Title: Translational activator of cytochrome c oxidase 1 (Taco1) in Rattus norvegicus

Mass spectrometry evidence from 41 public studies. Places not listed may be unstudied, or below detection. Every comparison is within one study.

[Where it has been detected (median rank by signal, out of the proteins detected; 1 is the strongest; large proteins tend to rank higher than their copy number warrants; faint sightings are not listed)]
- kidney tubules  #1200 of 5900 (1 study)
- heart  #1200 of 4000 (11 studies, middle half 1100 to 1800)
- heart left ventricle  #1200 of 3300 (4 studies, 870 to 1700)
- glomerulus  #1600 of 6200 (1 study)
- heart ventricle  #1100 of 2100 (1 study)
- right ventricle  #1700 of 5300 (1 study)
- left ventricle  #1800 of 5400 (1 study)
- kidney  #1800 of 5100 (5 studies, 1400 to 2700)
- liver  #1700 of 4100 (5 studies, 1000 to 3100)
- skeletal muscle  #1200 of 1700 (1 study)
- left atrium  #2200 of 5600 (1 study)
- right atrium  #2400 of 5700 (1 study)
- atrial cardiomyocytes  #2100 of 4400 (1 study)
- lateral septum  #2100 of 3800 (1 study)
- frontal cortex  #2800 of 5800 (2 studies, 2300 to 3200)
- cerebellar white matter  #2700 of 4900 (1 study)
- hippocampus  #3400 of 6800 (4 studies, 2500 to 4400)
- spinal cord  #3200 of 6000 (2 studies, 1900 to 4500)
- cerebellum molecular layer  #3100 of 5100 (1 study)
- cultured neuronal cells  #3900 of 6300 (1 study)
- NR8383 cells  #3900 of 6000 (1 study)
- INS-1E cells  #5400 of 10000 (1 study)
- neurointermediate lobe of pituitary  #5400 of 7800 (1 study)

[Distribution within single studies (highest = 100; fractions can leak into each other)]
- right ventricle 100, left ventricle 95, left atrium 65, right atrium 50
- fractions of INS-1E cells: membranes 100, whole 50, nucleus 16

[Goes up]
- angiotumoroid (tumor cells plus microvascular fragments) vs microvascular fragment spheroid, in angiotumoroids of primary rat breast tumor cells co-cultured with adipose-derived microvascular fragments in low-attachment culture vs spheroids of rat adipose-derived microvascular fragments grown in low-attachment culture: quantified only in Angiotumoroid (n=4)
- 3 days of differentiation vs undifferentiated myoblasts, in membrane-enriched fraction of rat L6 myoblast cell line differentiated into myotubes: 1.6× (n=3)
- 7-day myotubes vs undifferentiated myoblasts, in membrane-enriched fraction of rat L6 myoblast cell line differentiated into myotubes: 2.2× (n=3)

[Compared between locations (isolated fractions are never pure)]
- membrane fraction vs total lysate, in Rattus norvegicus INS-1E cells: 1.6× higher (n=3)
- kidney vs lung, in Rattus norvegicus: 8.4× higher (n=8, technical repeats)
- lung vs kidney, in Rattus norvegicus: quantified only in kidney (n=4)
- right atrium vs right ventricle, in heart tissue of rats: 2× lower (n=3)
- testis vs kidney, in Rattus norvegicus: 3.9× lower (n=4)